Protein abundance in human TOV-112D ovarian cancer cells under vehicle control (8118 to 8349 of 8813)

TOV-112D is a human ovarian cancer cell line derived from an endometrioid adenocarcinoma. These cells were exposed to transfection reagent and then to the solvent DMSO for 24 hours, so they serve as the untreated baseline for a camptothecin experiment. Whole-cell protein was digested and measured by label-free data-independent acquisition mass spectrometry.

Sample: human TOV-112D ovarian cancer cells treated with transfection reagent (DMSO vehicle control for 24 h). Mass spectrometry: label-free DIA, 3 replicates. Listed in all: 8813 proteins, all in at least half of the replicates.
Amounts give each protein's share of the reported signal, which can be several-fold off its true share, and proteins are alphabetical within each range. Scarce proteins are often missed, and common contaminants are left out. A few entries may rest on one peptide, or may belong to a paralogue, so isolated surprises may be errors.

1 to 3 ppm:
* ABCA2 (ATP-binding cassette sub-family A member 2) [Q9BZC7]
* ABCB9 (ABC-type oligopeptide transporter ABCB9) [Q9NP78]
* ABHD15 (Protein ABHD15) [Q6UXT9]
* ADAP1 (Arf-GAP with dual PH domain-containing protein 1) [O75689]
* ADCY9 (Adenylate cyclase type 9) [O60503]
* AEN (Apoptosis-enhancing nuclease) [Q8WTP8]
* AGTPBP1 (Cytosolic carboxypeptidase 1) [Q9UPW5]
* AHDC1 (Transcription factor Gibbin) [Q5TGY3]
* AKAP7 (A-kinase anchor protein 7 isoform gamma) [Q9P0M2]
* ANKS3 (Ankyrin repeat and SAM domain-containing protein 3) [Q6ZW76]
* ANXA10 (Annexin A10) [Q9UJ72]
* ARHGEF10L (Rho guanine nucleotide exchange factor 10-like protein) [Q9HCE6]
* ASB12 (Ankyrin repeat and SOCS box protein 12) [Q8WXK4]
* ASXL1 (Polycomb group protein ASXL1) [Q8IXJ9]
* ATP23 (Mitochondrial inner membrane protease ATP23 homolog) [Q9Y6H3]
* BAHD1 (Bromo adjacent homology domain-containing 1 protein) [Q8TBE0]
* BLOC1S5 (Biogenesis of lysosome-related organelles complex 1 subunit 5) [Q8TDH9]
* BRAF (Serine/threonine-protein kinase B-raf) [P15056]
* C17orf99 (Protein IL-40) [Q6UX52]
* C1orf53 (Uncharacterized protein C1orf53) [Q5VUE5]
* C3orf33 (Protein C3orf33) [Q6P1S2]
* C9orf40 (Uncharacterized protein C9orf40) [Q8IXQ3]
* CABLES1 (CDK5 and ABL1 enzyme substrate 1) [Q8TDN4]
* CACNA1H (Voltage-dependent T-type calcium channel subunit alpha-1H) [O95180]
* CACNA2D2 (Voltage-dependent calcium channel subunit alpha-2/delta-2) [Q9NY47]
* CAV2 (Caveolin-2) [P51636]
* CCDC186 (Coiled-coil domain-containing protein 186) [Q7Z3E2]
* CCDC82 (Coiled-coil domain-containing protein 82) [Q8N4S0]
* CCHCR1 (Coiled-coil alpha-helical rod protein 1) [Q8TD31]
* CEP89 (Centrosomal protein of 89 kDa) [Q96ST8]
* CLOCK (Circadian locomoter output cycles protein kaput) [O15516]
* CLUHP3 (Putative protein CLUHP3) [Q96NS8]
* COMTD1 (Catechol O-methyltransferase domain-containing protein 1) [Q86VU5]
* CPNE7 (Copine-7) [Q9UBL6]
* CRAMP1 (Protein cramped-like) [Q96RY5]
* CREM (cAMP-responsive element modulator) [Q03060]
* DBF4 (Protein DBF4 homolog A) [Q9UBU7]
* DCLRE1B (5' exonuclease Apollo) [Q9H816]
* DENND5B (DENN domain-containing protein 5B) [Q6ZUT9]
* DGAT1 (Diacylglycerol O-acyltransferase 1) [O75907]
* DIPK1A (Divergent protein kinase domain 1A) [Q5T7M9]
* DISP2 (Protein dispatched homolog 2) [A7MBM2]
* DLC1 (Rho GTPase-activating protein 7) [Q96QB1]
* DMWD (Dystrophia myotonica WD repeat-containing protein) [Q09019]
* DOCK4 (Dedicator of cytokinesis protein 4) [Q8N1I0]
* E2F2 (Transcription factor E2F2) [Q14209]
* E2F3 (Transcription factor E2F3) [O00716]
* E4F1 (Transcription factor E4F1) [Q66K89]
* ENC1 (Ectoderm-neural cortex protein 1) [O14682]
* ENTPD4 (Ectonucleoside triphosphate diphosphohydrolase 4) [Q9Y227]
* ENTREP3 (Protein ENTREP3) [P81408]
* ERCC6 (DNA excision repair protein ERCC-6) [Q03468]
* ESPNL (Espin-like protein) [Q6ZVH7]
* EVI5L (EVI5-like protein) [Q96CN4]
* FADS1 (Acyl-CoA (8-3)-desaturase) [O60427]
* FAM53B (Protein FAM53B) [Q14153]
* FANCC (Fanconi anemia group C protein) [Q00597]
* FAT4 (Protocadherin Fat 4) [Q6V0I7]
* FLYWCH1 (FLYWCH-type zinc finger-containing protein 1) [Q4VC44]
* FMN2 (Formin-2) [Q9NZ56]
* FOXJ2 (Forkhead box protein J2) [Q9P0K8]
* FOXN3 (Forkhead box protein N3) [O00409]
* FRS2 (Fibroblast growth factor receptor substrate 2) [Q8WU20]
* G2E3 (G2/M phase-specific E3 ubiquitin-protein ligase) [Q7L622]
* GALNT16 (Polypeptide N-acetylgalactosaminyltransferase 16) [Q8N428]
* GGACT (Gamma-glutamylaminecyclotransferase) [Q9BVM4]
* GKAP1 (G kinase-anchoring protein 1) [Q5VSY0]
* GLCCI1 (Glucocorticoid-induced transcript 1 protein) [Q86VQ1]
* GLI2 (Zinc finger protein GLI2) [P10070]
* GNG8 (Guanine nucleotide-binding protein G(I)/G(S)/G(O) subunit gamma-8) [Q9UK08]
* GPR176 (G-protein coupled receptor 176) [Q14439]
* GTF2A2 (Transcription initiation factor IIA subunit 2) [P52657]
* GUCD1 (Protein GUCD1) [Q96NT3]
* HACD1 (Very-long-chain (3R)-3-hydroxyacyl-CoA dehydratase 1) [B0YJ81]
* HEG1 (Protein HEG homolog 1) [Q9ULI3]
* HEXD (Hexosaminidase D) [Q8WVB3]
* HOXC13 (Homeobox protein Hox-C13) [P31276]
* HSPG2 (Basement membrane-specific heparan sulfate proteoglycan core protein) [P98160]
* IFI35 (Interferon-induced 35 kDa protein) [P80217]
* IFIT2 (Interferon-induced protein with tetratricopeptide repeats 2) [P09913]
* IFT70B (Intraflagellar transport protein 70B) [Q8N4P2]
* INO80B (INO80 complex subunit B) [Q9C086]
* IRX5 (Iroquois-class homeodomain protein IRX-5) [P78411]
* ITPKC (Inositol-trisphosphate 3-kinase C) [Q96DU7]
* JAK2 (Tyrosine-protein kinase JAK2) [O60674]
* JCAD (Junctional cadherin 5-associated protein) [Q9P266]
* JOSD1 (Josephin-1) [Q15040]
* KAZN (Kazrin) [Q674X7]
* KCTD21 (BTB/POZ domain-containing protein KCTD21) [Q4G0X4]
* KIAA0513 (Uncharacterized protein KIAA0513) [O60268]
* KIAA0753 (Protein moonraker) [Q2KHM9]
* KIAA1217 (Sickle tail protein homolog) [Q5T5P2]
* KIAA1586 (E3 SUMO-protein ligase KIAA1586) [Q9HCI6]
* KLHDC10 (Kelch domain-containing protein 10) [Q6PID8]
* KLHDC8B (Kelch domain-containing protein 8B) [Q8IXV7]
* KLHL21 (Kelch-like protein 21) [Q9UJP4]
* KREMEN2 (Kremen protein 2) [Q8NCW0]
* L1CAM (Neural cell adhesion molecule L1) [P32004]
* LHX2 (LIM/homeobox protein Lhx2) [P50458]
* LIMK1 (LIM domain kinase 1) [P53667]
* LRP8 (Low-density lipoprotein receptor-related protein 8) [Q14114]
* LYSET (Lysosomal enzyme trafficking factor) [Q8N6I4]
* MAGI3 (Membrane-associated guanylate kinase, WW and PDZ domain-containing protein 3) [Q5TCQ9]
* MAP2K5 (Dual specificity mitogen-activated protein kinase kinase 5) [Q13163]
* MAP3K3 (Mitogen-activated protein kinase kinase kinase 3) [Q99759]
* MAST3 (Microtubule-associated serine/threonine-protein kinase 3) [O60307]
* MCPH1 (Microcephalin) [Q8NEM0]
* MFSD14B (Hippocampus abundant transcript-like protein 1) [Q5SR56]
* MIEF2 (Mitochondrial dynamics protein MID49) [Q96C03]
* MPC1 (Mitochondrial pyruvate carrier 1) [Q9Y5U8]
* MPND (MPN domain-containing protein) [Q8N594]
* MX2 (Interferon-induced GTP-binding protein Mx2) [P20592]
* NAA80 (N-alpha-acetyltransferase 80) [Q93015]
* NACA4P (Putative nascent polypeptide-associated complex subunit alpha-like protein) [Q9BZK3]
* NACAD (NAC-alpha domain-containing protein 1) [O15069]
* NAPEPLD (N-acyl-phosphatidylethanolamine-hydrolyzing phospholipase D) [Q6IQ20]
* NDUFC1 (NADH dehydrogenase [ubiquinone] 1 subunit C1, mitochondrial) [O43677]
* NETO2 (Neuropilin and tolloid-like protein 2) [Q8NC67]
* NPTXR (Neuronal pentraxin receptor) [O95502]
* NSMF (NMDA receptor synaptonuclear signaling and neuronal migration factor) [Q6X4W1]
* NUDT18 (8-oxo-dGDP phosphatase NUDT18) [Q6ZVK8]
* NYNRIN (Protein NYNRIN) [Q9P2P1]
* OLFM1 (Noelin) [Q99784]
* ORMDL3 (ORM1-like protein 3) [Q8N138]
* OSBP2 (Oxysterol-binding protein 2) [Q969R2]
* PAIP2 (Polyadenylate-binding protein-interacting protein 2) [Q9BPZ3]
* PARPBP (PCNA-interacting partner) [Q9NWS1]
* PBLD (Phenazine biosynthesis-like domain-containing protein) [P30039]
* PCDHB16 (Protocadherin beta-16) [Q9NRJ7]
* PCDHGB2 (Protocadherin gamma-B2) [Q9Y5G2]
* PEDS1 (Plasmanylethanolamine desaturase 1) [A5PLL7]
* PHF20 (PHD finger protein 20) [Q9BVI0]
* PHTF2 (Protein PHTF2) [Q8N3S3]
* PICK1 (PRKCA-binding protein) [Q9NRD5]
* PIGB (GPI alpha-1,2-mannosyltransferase 3) [Q92521]
* PIGQ (Phosphatidylinositol N-acetylglucosaminyltransferase subunit Q) [Q9BRB3]
* PIK3IP1 (Phosphoinositide-3-kinase-interacting protein 1) [Q96FE7]
* PITPNM1 (Membrane-associated phosphatidylinositol transfer protein 1) [O00562]
* PITX1 (Pituitary homeobox 1) [P78337]
* PJA1 (E3 ubiquitin-protein ligase Praja-1) [Q8NG27]
* PKNOX1 (Homeobox protein PKNOX1) [P55347]
* PLD1 (Phospholipase D1) [Q13393]
* PLEKHG4B (Pleckstrin homology domain-containing family G member 4B) [Q96PX9]
* PLXND1 (Plexin-D1) [Q9Y4D7]
* PNPLA8 (Calcium-independent phospholipase A2-gamma) [Q9NP80]
* PPARGC1B (Peroxisome proliferator-activated receptor gamma coactivator 1-beta) [Q86YN6]
* PRELID3A (PRELI domain containing protein 3A) [Q96N28]
* PTK2B (Protein-tyrosine kinase 2-beta) [Q14289]
* PTP4A3 (Protein tyrosine phosphatase type IVA 3) [O75365]
* PTPDC1 (Protein tyrosine phosphatase domain-containing protein 1) [A2A3K4]
* RASA3 (Ras GTPase-activating protein 3) [Q14644]
* RASSF1 (Ras association domain-containing protein 1) [Q9NS23]
* RBBP8 (DNA endonuclease RBBP8) [Q99708]
* RBP1 (Retinol-binding protein 1) [P09455]
* RESF1 (Retroelement silencing factor 1) [Q9HCM1]
* RFTN1 (Raftlin) [Q14699]
* RHBDF1 (Inactive rhomboid protein 1) [Q96CC6]
* RHOQ (Rho-related GTP-binding protein RhoQ) [P17081]
* RYBP (RING1 and YY1-binding protein) [Q8N488]
* SEMA4F (Semaphorin-4F) [O95754]
* SEPTIN5 (Septin-5) [Q99719]
* SH3RF1 (E3 ubiquitin-protein ligase SH3RF1) [Q7Z6J0]
* SIK2 (Serine/threonine-protein kinase SIK2) [Q9H0K1]
* SIPA1L3 (Signal-induced proliferation-associated 1-like protein 3) [O60292]
* SIX3/SIX6 (Homeobox protein SIX3) [O95343]
* SLC12A6 (Solute carrier family 12 member 6) [Q9UHW9]
* SLC30A4 (Probable proton-coupled zinc antiporter SLC30A4) [O14863]
* SLC31A1 (High affinity copper uptake protein 1) [O15431]
* SLC35D3 (Solute carrier family 35 member D3) [Q5M8T2]
* SLC43A2 (Large neutral amino acids transporter small subunit 4) [Q8N370]
* SMIM19 (Small integral membrane protein 19) [Q96E16]
* SMPDL3B (Acid sphingomyelinase-like phosphodiesterase 3b) [Q92485]
* SNAPC5 (snRNA-activating protein complex subunit 5) [O75971]
* SOBP (Sine oculis-binding protein homolog) [A7XYQ1]
* SRGAP3 (SLIT-ROBO Rho GTPase-activating protein 3) [O43295]
* ST3GAL2 (CMP-N-acetylneuraminate-beta-galactosamide-alpha-2,3-sialyltransferase 2) [Q16842]
* STK16 (Serine/threonine-protein kinase 16) [O75716]
* TADA2A (Transcriptional adapter 2-alpha) [O75478]
* TANGO2 (Transport and Golgi organization protein 2 homolog) [Q6ICL3]
* TASP1 (Threonine aspartase 1) [Q9H6P5]
* TBC1D2 (TBC1 domain family member 2A) [Q9BYX2]
* TDG (G/T mismatch-specific thymine DNA glycosylase) [Q13569]
* TFEB (Transcription factor EB) [P19484]
* TGFB3 (Transforming growth factor beta-3 proprotein) [P10600]
* TGFBR2 (TGF-beta receptor type-2) [P37173]
* TGM2 (Protein-glutamine gamma-glutamyltransferase 2) [P21980]
* TIAM1 (Rho guanine nucleotide exchange factor TIAM1) [Q13009]
* TMEM278 (Transmembrane protein 278) [A6NKF7]
* TMEM39B (Transmembrane protein 39B) [Q9GZU3]
* TMEM53 (Transmembrane protein 53) [Q6P2H8]
* TMEM98 (Transmembrane protein 98) [Q9Y2Y6]
* TNFAIP1 (BTB/POZ domain-containing adapter for CUL3-mediated RhoA degradation protein 2) [Q13829]
* TNFRSF12A (Tumor necrosis factor receptor superfamily member 12A) [Q9NP84]
* TNFRSF21 (Tumor necrosis factor receptor superfamily member 21) [O75509]
* TNRC18 (Trinucleotide repeat-containing gene 18 protein) [O15417]
* TPST2 (Protein-tyrosine sulfotransferase 2) [O60704]
* TRAIP (E3 ubiquitin-protein ligase TRAIP) [Q9BWF2]
* TRAM1L1 (Translocating chain-associated membrane protein 1-like 1) [Q8N609]
* TRIM37 (E3 ubiquitin-protein ligase TRIM37) [O94972]
* TSC22D3 (TSC22 domain family protein 3) [Q99576]
* TTC39B (Tetratricopeptide repeat protein 39B) [Q5VTQ0]
* TTC8 (Tetratricopeptide repeat protein 8) [Q8TAM2]
* TYRO3 (Tyrosine-protein kinase receptor TYRO3) [Q06418]
* UBE2E2 (Ubiquitin-conjugating enzyme E2 E2) [Q96LR5]
* USP12 (Ubiquitin carboxyl-terminal hydrolase 12) [O75317]
* USP27X (Ubiquitin carboxyl-terminal hydrolase 27) [A6NNY8]
* USP54 (Ubiquitin carboxyl-terminal hydrolase 54) [Q70EL1]
* VPS13B (Intermembrane lipid transfer protein VPS13B) [Q7Z7G8]
* WDFY2 (WD repeat and FYVE domain-containing protein 2) [Q96P53]
* WDR25 (WD repeat-containing protein 25) [Q64LD2]
* WHR1 (Winged helix repair factor 1) [P49842]
* ZBED3 (Zinc finger BED domain-containing protein 3) [Q96IU2]
* ZBTB17 (Zinc finger and BTB domain-containing protein 17) [Q13105]
* ZBTB4 (Zinc finger and BTB domain-containing protein 4) [Q9P1Z0]
* ZC3H3 (Zinc finger CCCH domain-containing protein 3) [Q8IXZ2]
* ZDHHC2 (Palmitoyltransferase ZDHHC2) [Q9UIJ5]
* ZDHHC21 (Palmitoyltransferase ZDHHC21) [Q8IVQ6]
* ZDHHC23 (Palmitoyltransferase ZDHHC23) [Q8IYP9]
* ZER1 (Protein zer-1 homolog) [Q7Z7L7]
* ZFP1 (Zinc finger protein 1 homolog) [Q6P2D0]
* ZKSCAN1 (Zinc finger protein with KRAB and SCAN domains 1) [P17029]
* ZMAT3 (Zinc finger matrin-type protein 3) [Q9HA38]
* ZMYM6 (Zinc finger MYM-type protein 6) [O95789]
* ZNF260 (Zinc finger protein 260) [Q3ZCT1]
* ZNF35 (Zinc finger protein 35) [P13682]
* ZNF354A (Zinc finger protein 354A) [O60765]
* ZNF460 (Zinc finger protein 460) [Q14592]
* ZNF623 (Zinc finger protein 623) [O75123]
* ZNF639 (Zinc finger protein 639) [Q9UID6]
* ZNF654 (Zinc finger protein 654) [Q8IZM8]
* ZSCAN26 (Zinc finger and SCAN domain-containing protein 26) [Q16670]
* ZSWIM9 (Uncharacterized protein ZSWIM9) [Q86XI8]